# endoplasmic reticulum resident protein 29 (XP_003483480.1), Sus scrofa

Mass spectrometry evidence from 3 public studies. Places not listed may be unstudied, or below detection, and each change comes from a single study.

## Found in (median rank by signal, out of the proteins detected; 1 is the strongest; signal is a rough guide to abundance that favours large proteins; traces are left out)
  skeletal muscle (upper arm)	rank 760 of 1600 (1 study)
  heart	rank 830 of 1700 (1 study)
  skeletal muscle (thigh)	rank 860 of 1700 (1 study)
  skeletal muscle	rank 930 of 1800 (2 studies, 880 to 970)
  muscle satellite cells	rank 1500 of 2700 (1 study)